## Acyp1, Acylphosphatase-1 in Mus musculus (entries 1 to 185 of 370)

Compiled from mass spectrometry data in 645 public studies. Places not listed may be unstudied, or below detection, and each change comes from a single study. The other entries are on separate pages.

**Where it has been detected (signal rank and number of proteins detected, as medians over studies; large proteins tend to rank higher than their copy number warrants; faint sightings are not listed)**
  round spermatids [#47 of 6100 (2 studies, 25 to 69)]
  testis [#180 of 4800 (10 studies, middle half 97 to 730)]
  midbrain [#460 of 5100 (1 study)]
  pancreatic cancer organoids [#560 of 5100 (1 study)]
  thymus [#770 of 7800 (3 studies, 720 to 2400)]
  cortex [#640 of 4200 (3 studies, 600 to 1600)]
  hematopoietic stem cells [#730 of 5100 (2 studies, 480 to 980)]
  astrocytes [#860 of 6800 (2 studies, 760 to 960)]
  pancreatic beta cells [#550 of 2700 (2 studies, 460 to 650)]
  brainstem [#760 of 5000 (2 studies, 250 to 1300)]
  sperm [#700 of 4200 (3 studies, 610 to 1100)]
  preMegE bone marrow progenitors [#710 of 4200 (1 study)]
  cone photoreceptors [#380 of 1100 (1 study)]
  retina [#760 of 4400 (13 studies, middle half 690 to 960)]
  spleen T cells [#660 of 3300 (1 study)]
  peritoneal macrophages [#940 of 6800 (1 study)]
  frontal cortex [#780 of 4200 (3 studies, 540 to 1300)]
  Hepa 1-6 cells [#990 of 6100 (2 studies, 620 to 1400)]
  spinal cord [#730 of 3300 (5 studies, 540 to 1300)]
  peripheral nerve [#720 of 2900 (1 study)]
  Hoxb8 progenitor cells [#910 of 4800 (1 study)]
  sciatic nerve [#1100 of 6400 (5 studies, 570 to 1600)]
  cerebrospinal fluid [#580 of 1900 (4 studies, 540 to 730)]
  thalamus [#950 of 5200 (2 studies, 660 to 1200)]
  cerebellum [#770 of 3400 (11 studies, middle half 620 to 1000)]
  corpus callosum [#960 of 5100 (2 studies, 860 to 1100)]
  preCFU-E bone marrow progenitors [#910 of 4400 (1 study)]
  Hoxb8-derived neutrophils [#880 of 3900 (1 study)]
  neural retina [#1100 of 6200 (2 studies, 620 to 1600)]
  left ventricle [#980 of 4700 (6 studies, 770 to 1700)]
  pancreas [#1200 of 7000 (3 studies, 1200 to 1900)]
  spleen [#1200 of 6600 (11 studies, middle half 1000 to 1400)]
  splenic red pulp macrophages [#1200 of 6400 (1 study)]
  pancreatic islets [#1100 of 5700 (6 studies, 720 to 1800)]
  reticulocytes [#650 of 1900 (1 study)]
  quadriceps muscle [#830 of 3100 (3 studies, 560 to 1200)]
  mast cells [#1200 of 6600 (1 study)]
  hypothalamus [#1100 of 5000 (8 studies, middle half 960 to 1200)]
  glomeruli [#1500 of 9700 (1 study)]
  soleus muscle [#990 of 4200 (7 studies, 730 to 1100)]
  adipose tissue [#1200 of 6500 (1 study)]
  orthotopic ovarian tumor [#470 of 930 (1 study)]
  peritoneal mast cells [#1100 of 4700 (1 study)]
  nucleus accumbens [#680 of 1900 (3 studies, 520 to 900)]
  right atrium [#1200 of 5500 (2 studies, 830 to 1500)]
  right ventricle [#1100 of 4800 (4 studies, 830 to 1800)]
  visceral adipose tissue [#1300 of 6300 (2 studies, 600 to 1900)]
  skeletal muscle [#950 of 3500 (14 studies, middle half 830 to 1000)]
  extensor digitorum longus muscle [#950 of 3400 (2 studies, 890 to 1000)]
  renal proximal tubule cells [#740 of 2000 (1 study)]
  rectus femoris muscle [#860 of 2700 (1 study)]
  brain [#1200 of 5000 (40 studies, middle half 790 to 1600)]
  B16 cells [#1300 of 5600 (1 study)]
  cardiomyocytes [#1100 of 3900 (2 studies, 920 to 1200)]
  skin fibroblasts [#1200 of 5400 (1 study)]
  hippocampus [#1100 of 4300 (42 studies, middle half 750 to 1500)]
  motor cortex [#790 of 2100 (1 study)]
  subcutaneous adipose tissue [#1400 of 6200 (2 studies, 820 to 1900)]
  CD4+ T cells [#1400 of 6100 (9 studies, middle half 1000 to 1900)]
  caudate putamen [#670 of 1500 (1 study)]
  hematopoietic progenitor cells [#1400 of 6600 (1 study)]
  ventral mesencephalon [#680 of 1500 (1 study)]
  left atrium [#1300 of 5300 (2 studies, 750 to 1800)]
  cancer-associated fibroblasts [#1300 of 5500 (1 study)]
  heart [#1100 of 3800 (30 studies, middle half 840 to 1300)]
  brown adipose tissue [#1200 of 4500 (8 studies, middle half 950 to 1300)]
  BV-2 cells [#1400 of 6000 (5 studies, 1100 to 3100)]
  neuroblastoma tumor [#1600 of 8200 (2 studies, 920 to 2400)]
  cortical cultures [#1200 of 4200 (1 study)]
  muscle [#1100 of 3500 (2 studies)]
  gastrocnemius muscle [#1000 of 3100 (6 studies, 100 to 1100)]
  leukemia stem cells [#1400 of 6100 (2 studies, 1100 to 1700)]
  blood basophils [#1100 of 3700 (1 study)]
  forebrain [#1300 of 4700 (2 studies, 740 to 1800)]
  heart infarct border zone [#1000 of 2900 (1 study)]
  medial forebrain bundle [#720 of 1500 (1 study)]
  prostate [#1000 of 3100 (2 studies, 1000 to 1100)]
  cerebral cortex [#1300 of 5000 (13 studies, middle half 1100 to 1600)]
  embryonic cerebral cortex [#1500 of 6200 (2 studies, 1300 to 1700)]
  marginal zone B cells [#1300 of 4900 (1 study)]
  naive CD4+ T cells [#1100 of 3100 (1 study)]
  splenic marginal zone B cells [#1400 of 4900 (1 study)]
  Paneth cells (Mus musculus with Salmonella enterica) [#1300 of 4600 (1 study)]
  striatum [#1400 of 4900 (10 studies, middle half 930 to 1800)]
  MII oocytes [#1400 of 5200 (3 studies, 1400 to 2100)]
  forearm bone [#1500 of 6400 (1 study)]
  kidney [#1400 of 5100 (21 studies, middle half 1200 to 2000)]
  microglia [#1500 of 6100 (8 studies, middle half 1000 to 1800)]
  lung [#1500 of 6000 (16 studies, middle half 1200 to 2300)]
  tibialis anterior muscle [#870 of 2000 (3 studies, 680 to 1200)]
  Paneth cells [#1300 of 4600 (1 study)]
  cortical cultures (Mus musculus with Human alphaherpesvirus 1) [#1300 of 4100 (1 study)]
  LSK hematopoietic stem and progenitor cells [#790 of 1500 (1 study)]
  neocortex [#1500 of 5100 (1 study)]
  pancreatic epithelial cells [#1500 of 5400 (1 study)]
  brain endothelial cells [#1300 of 4300 (5 studies, 930 to 2100)]
  femur [#1300 of 3700 (2 studies, 800 to 1700)]
  pelvis [#1600 of 6100 (1 study)]
  splenic CD4+ T cells [#860 of 1700 (1 study)]
  dentate gyrus [#1300 of 3800 (2 studies)]
  subcutaneous white adipose tissue [#1600 of 6100 (3 studies, 1500 to 1700)]
  oocytes and preimplantation embryos [#1100 of 2600 (1 study)]
  fetal liver HSPCs [#1300 of 3800 (1 study)]
  bone marrow neutrophils [#1300 of 4000 (3 studies, 480 to 2300)]
  B cells [#1500 of 4700 (2 studies, 980 to 2000)]
  aorta [#1400 of 4000 (4 studies, 740 to 1900)]
  bone marrow pro/pre-B cells [#1400 of 4200 (1 study)]
  trachea [#770 of 1300 (1 study)]
  bone marrow [#1400 of 4400 (4 studies, 1300 to 1600)]
  TtT/GF cells [#960 of 2000 (1 study)]
  bEnd.3 cells [#1600 of 5300 (2 studies)]
  urine [#980 of 2000 (1 study)]
  mini-oocytes [#1700 of 6000 (1 study)]
  cultured microglia [#1900 of 7000 (1 study)]
  epididymal white adipose tissue [#1600 of 5500 (4 studies, 1200 to 1800)]
  glomerulus [#1600 of 5100 (4 studies, 830 to 1900)]
  oocytes [#1400 of 3600 (4 studies, 1100 to 2200)]
  spinal cord neural stem cells [#1700 of 5400 (1 study)]
  cortical neurons [#1700 of 5800 (6 studies, 850 to 3100)]
  liver sinusoidal endothelial cells [#1800 of 6500 (1 study)]
  T cells [#1600 of 5100 (4 studies, 500 to 2200)]
  dentate gyrus granule cell layer [#1400 of 3700 (1 study)]
  gonadal adipose tissue [#1800 of 6400 (1 study)]
  neural progenitor cells [#1600 of 4600 (2 studies, 1500 to 1600)]
  blood progenitor cells [#2100 of 8300 (1 study)]
  large intestine [#2000 of 7300 (1 study)]
  activated B cells [#2100 of 7800 (2 studies, 1600 to 2500)]
  naive CD8+ T cells [#1600 of 4700 (2 studies, 1200 to 2000)]
  heart left ventricle [#1400 of 3500 (4 studies, 800 to 1700)]
  circle of Willis [#1500 of 4000 (1 study)]
  iKras PDAC cells [#1700 of 5100 (1 study)]
  spleen B cells [#1800 of 5900 (2 studies, 1400 to 2300)]
  intestine [#2100 of 7600 (3 studies, 980 to 2300)]
  ovary [#2000 of 6900 (2 studies, 1800 to 2200)]
  spinal cord stem cell cultures [#1700 of 4900 (1 study)]
  hippocampal CA pyramidal cell layer [#1500 of 3800 (1 study)]
  ventral tegmental area [#1400 of 3200 (1 study)]
  stomach [#2100 of 7700 (3 studies, 2000 to 2300)]
  spermatocytes [#2000 of 7000 (1 study)]
  LLC cells [#1800 of 5500 (1 study)]
  prefrontal cortex [#1800 of 5600 (4 studies, 1500 to 2500)]
  dorsal root ganglion [#2200 of 7900 (3 studies, 2100 to 2600)]
  Purkinje cells [#1300 of 2600 (1 study)]
  sublingual gland [#1600 of 3900 (1 study)]
  C2C12 myotubes [#1600 of 3800 (3 studies, 1200 to 3800)]
  reprogrammed hepatocytes [#1600 of 3800 (1 study)]
  aortic root [#1300 of 2400 (1 study)]
  paw skin [#2100 of 6900 (2 studies)]
  blood plasma [#1300 of 2400 (1 study)]
  pluripotent stem cells [#2200 of 7000 (1 study)]
  olfactory bulb [#1900 of 5200 (2 studies)]
  macrophages [#1900 of 5500 (2 studies, 1400 to 2500)]
  CD8+ T cells [#2100 of 6700 (11 studies, middle half 1400 to 3300)]
  immortalized bone marrow-derived macrophages [#1600 of 3500 (3 studies, 1400 to 3500)]
  lens fiber cells [#1300 of 2300 (1 study)]
  2-cell embryo [#1300 of 2200 (1 study)]
  submandibular gland [#1700 of 3900 (1 study)]
  lung fibroblasts [#2300 of 7100 (1 study)]
  late 2-cell embryo [#2000 of 5200 (2 studies, 1800 to 2100)]
  morula [#1800 of 4300 (2 studies, 930 to 2600)]
  full-grown oocytes [#1700 of 3800 (2 studies, 1600 to 1700)]
  mammary tumor cells [#1400 of 2800 (2 studies, 1100 to 1800)]
  synovial fluid [#1200 of 2000 (1 study)]
  1-cell embryo [#1400 of 2500 (1 study)]
  8-cell embryo [#1700 of 3900 (2 studies, 1300 to 2200)]
  hippocampal neurons [#2400 of 7300 (2 studies, 2100 to 2700)]
  lung neutrophils [#1800 of 4000 (2 studies, 1700 to 1900)]
  AML cells [#2100 of 5600 (1 study)]
  peritoneal exudate cells [#2000 of 4700 (1 study)]
  lens [#1600 of 3200 (1 study)]
  primary myoblasts [#2200 of 6000 (1 study)]
  granulosa cells [#1600 of 3200 (1 study)]
  late 1-cell embryo [#2100 of 5200 (2 studies, 1700 to 2500)]
  calvaria [#2000 of 4600 (1 study)]
  liver [#2200 of 5300 (61 studies, middle half 1700 to 2400)]
  jejunum [#2200 of 5400 (3 studies, 670 to 3200)]
  Neuro-2a cells [#2500 of 6900 (3 studies, 2300 to 4600)]
  MutuDC cells [#2400 of 6400 (1 study)]
  4-cell embryo [#1800 of 3600 (2 studies, 1400 to 2200)]
  diaphragm [#2300 of 6100 (1 study)]
  3T3-L1 adipocytes [#1600 of 3000 (1 study)]
  kidney (Mus musculus with Mouse kidney parvovirus) [#1400 of 2100 (1 study)]
  calvarial osteoblasts [#2100 of 4800 (1 study)]
  somites [#2600 of 7500 (1 study)]
  small intestine [#2400 of 6000 (2 studies, 1800 to 2900)]